# Arabidopsis thaliana ISPG (4-hydroxy-3-methylbut-2-en-1-yl diphosphate synthase (ferredoxin), chloroplastic) [F4K0E8]

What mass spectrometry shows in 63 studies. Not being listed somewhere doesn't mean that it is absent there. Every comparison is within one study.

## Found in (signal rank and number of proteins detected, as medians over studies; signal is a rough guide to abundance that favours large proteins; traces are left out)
- leaf epidermis  rank 260 of 3700 (1 study)
- leaf epidermis (Arabidopsis thaliana with Fusarium graminearum)  rank 300 of 3600 (1 study)
- shoot  rank 370 of 4400 (5 studies, 280 to 780)
- rosette  rank 330 of 2500 (5 studies, 300 to 520)
- seedling  rank 500 of 3900 (20 studies, middle half 350 to 690)
- leaf  rank 440 of 2300 (16 studies, middle half 350 to 760)
- whole plant  rank 780 of 4600 (5 studies, 350 to 2600)
- seedling (Arabidopsis thaliana with Actinacidiphila cocklensis)  rank 670 of 2400 (1 study)
- seedling (Arabidopsis thaliana with Actinacidiphila bryophytorum)  rank 740 of 2400 (1 study)
- cell suspension culture  rank 1200 of 4800 (1 study)
- cultured cells  rank 2100 of 5100 (2 studies, 1200 to 2900)
- root  rank 2500 of 7100 (4 studies, 2000 to 2900)
- mature pollen  rank 2400 of 3700 (1 study)

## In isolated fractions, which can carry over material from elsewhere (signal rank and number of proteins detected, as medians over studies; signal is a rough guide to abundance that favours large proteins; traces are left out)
- cotyledon, soluble fraction  rank 70 of 1800 (1 study)
- leaf, apoplastic fluid  rank 160 of 1300 (1 study)
- leaf, chloroplasts  rank 210 of 1400 (1 study)
- leaf, membranes  rank 240 of 1500 (1 study)
- leaf, ammonium sulfate fraction  rank 230 of 1300 (1 study)
- hypocotyl, cytosol  rank 660 of 2900 (1 study)
- cell suspension culture, soluble fraction  rank 1400 of 6000 (1 study)

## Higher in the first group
- imbibed (48 h) vs after-ripened seeds, monosomal fraction — seeds of Arabidopsis thaliana accession Col-0 — 6.3x (n=3)
- clpc1 mutant vs wild type — seedlings of Arabidopsis thaliana Col-0 — 3x (n=3)
- gun1-101 clpc1 double mutant (20 days) vs wild type (11 days) — seedlings of Arabidopsis thaliana Col-0 — 2.2x (n=3)
- 24 h white light vs 0 h (etiolated) — whole seedlings of Arabidopsis thaliana Col-0 grown 3 days in the dark — 2.2x (n=3)
- 48 h white light vs 0 h (etiolated) — whole seedlings of Arabidopsis thaliana Col-0 grown 3 days in the dark — 2.6x (n=3)
- 72 h white light vs 0 h (etiolated) — whole seedlings of Arabidopsis thaliana Col-0 grown 3 days in the dark — 3.1x (n=3)
- 96 h white light vs 0 h (etiolated) — whole seedlings of Arabidopsis thaliana Col-0 grown 3 days in the dark — 3.3x (n=3)

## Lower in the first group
- phosphate vs phosphate-starved — Arabidopsis thaliana suspension cell cultures — 1.7x (n=4)
- iron deficiency vs control — rosette leaves of hydroponically grown Arabidopsis thaliana Col-0 plants — 1.7x (n=4)
- simultaneous copper and iron deficiency vs control — rosette leaves of hydroponically grown Arabidopsis thaliana Col-0 plants — 1.6x (n=4)
- pNHP1 line vs wild type — leaves of 28-day-old Arabidopsis thaliana plants — 1.5x (n=3)
- pNHP2 line vs wild type — leaves of 28-day-old Arabidopsis thaliana plants — 1.6x (n=3)
- Cvi-0 vs Col-0, imbibed seeds, monosomal fraction — seeds of Arabidopsis thaliana accession Cvi-0 vs seeds of Arabidopsis thaliana accession Col-0 — 3.8x (n=3)
- 150 mM NaCl for 2 days vs untreated, in Col-0 — seedlings of Arabidopsis thaliana Col-0 — 2.3x (n=3)
- lincomycin vs untreated, in Col-0 — 6-day-old Arabidopsis thaliana Col-0 seedlings — 2.4x (n=3)
- lincomycin vs untreated, in gun1-102 mutant — 6-day-old Arabidopsis thaliana gun1-102 mutant seedlings — 2.3x (n=3)
- carbon starvation vs control with carbon — Arabidopsis thaliana Col-0 plants — 1.8x (n=4)
- nitrogen starvation vs control with nitrogen — Arabidopsis thaliana Col-0 plants — 3.9x (n=4)
- carbon starvation vs control with carbon, in atg5 knockout — Arabidopsis thaliana plants — 3x (n=4)
- nitrogen starvation vs control with nitrogen, in atg5 knockout — Arabidopsis thaliana plants — 6.1x (n=4); this study has 4 more such comparisons

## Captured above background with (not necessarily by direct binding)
- YFP-PAD4 pull-down vs YFP alone — GFP-trap pull-downs from rosette leaves of Arabidopsis thaliana 6 h after Pf0-1 avrRps4 infiltration — 3x (n=4)